Title: Paraoxonase (PON2) in Sus scrofa

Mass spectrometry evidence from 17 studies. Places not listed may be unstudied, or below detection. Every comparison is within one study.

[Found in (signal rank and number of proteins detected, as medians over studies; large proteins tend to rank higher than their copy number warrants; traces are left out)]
- breast [#86 of 2200 (1 study)]
- liver [#780 of 3700 (2 studies, 730 to 830)]
- pancreatic ductal organoids [#1500 of 8300 (1 study)]
- artery [#950 of 2100 (1 study)]
- heart [#1100 of 2400 (1 study)]
- granulosa cells [#1400 of 3700 (2 studies, 1000 to 1800)]
- anterior pituitary cells [#2000 of 6400 (1 study)]
- cerebral cortex [#1800 of 4600 (1 study)]
- lung [#2300 of 6100 (1 study)]
- lung [#2100 of 4600 (1 study)]
- endometrium [#2300 of 5100 (1 study)]
- kidney [#2000 of 3300 (1 study)]
- caudate nucleus [#2500 of 5100 (1 study)]
- lung upper lobe [#2000 of 2900 (1 study)]
- lung lower lobe [#2200 of 3200 (1 study)]
- proximal colon [#2300 of 3500 (1 study)]
- pancreas [#3300 of 6000 (1 study)]
- longissimus dorsi muscle [#3300 of 5100 (1 study)]

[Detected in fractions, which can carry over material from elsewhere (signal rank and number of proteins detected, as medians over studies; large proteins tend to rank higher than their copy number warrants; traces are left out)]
- breast, decellularized extracellular matrix [#140 of 1300 (1 study)]

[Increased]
- longissimus dorsi muscle of small-body Lijiang pigs | 6 months vs 0 months old, small-body Lijiang pigs | 1.7× (n=3)